# Transcription factor AP-2-epsilon (TFAP2E), Homo sapiens [Q6VUC0]

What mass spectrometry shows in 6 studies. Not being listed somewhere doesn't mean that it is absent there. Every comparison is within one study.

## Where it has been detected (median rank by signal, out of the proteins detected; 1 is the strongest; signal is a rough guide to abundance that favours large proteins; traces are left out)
- tear fluid  no. 450 of 2400 (2 studies, 450 to 460)
- Merkel cell carcinoma xenograft tumor (Homo sapiens with Mus musculus)  no. 4700 of 11000 (1 study)
- lung  no. 4700 of 8800 (1 study)

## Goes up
- reconditioning with whole blood vs decellularized — tissue-engineered human veins — 3.4-fold (n=15)

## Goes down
- auxin-induced UPF1 depletion (15 h) vs DMSO — human HCT116 cells with auxin-inducible degron-tagged UPF1 — 1.6-fold (n=5)
- auxin-induced UPF1 depletion (18 h) vs DMSO — human HCT116 cells with auxin-inducible degron-tagged UPF1 — 1.8-fold (n=5)